# Gallus gallus Uncharacterized protein (TMEM120A) [A0A1L1RMH9]

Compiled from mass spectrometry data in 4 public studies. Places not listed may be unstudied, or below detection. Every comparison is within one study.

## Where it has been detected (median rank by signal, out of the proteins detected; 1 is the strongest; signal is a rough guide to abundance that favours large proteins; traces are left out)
- liver; rank 1900 of 5300 (1 study)
- brain; rank 3500 of 6300 (1 study)

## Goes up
- chondrogenic micromass cultures from chicken embryonic limb bud chondroprogenitor cells; day 15 vs day 1 of chondrogenic culture: 2.8-fold (n=3)
- chondrogenic micromass cultures from chicken embryonic limb bud chondroprogenitor cells; day 6 vs day 1 of chondrogenic culture: 2.2-fold (n=3)

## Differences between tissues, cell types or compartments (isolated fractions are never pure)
- Gallus gallus embryo cells; migrasomes (collagen) vs cell body: 2.9-fold higher (n=3)